== KATNB1 Katanin p80 WD40 repeat-containing subunit B1 in Sus scrofa ==

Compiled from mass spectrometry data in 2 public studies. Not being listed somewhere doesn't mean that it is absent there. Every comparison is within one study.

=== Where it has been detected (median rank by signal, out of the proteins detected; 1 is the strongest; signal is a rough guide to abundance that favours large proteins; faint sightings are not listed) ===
caudate nucleus: rank 2100 of 5100 (1 study)
cerebral cortex: rank 2300 of 4600 (1 study)
pancreatic ductal organoids: rank 5800 of 8300 (1 study)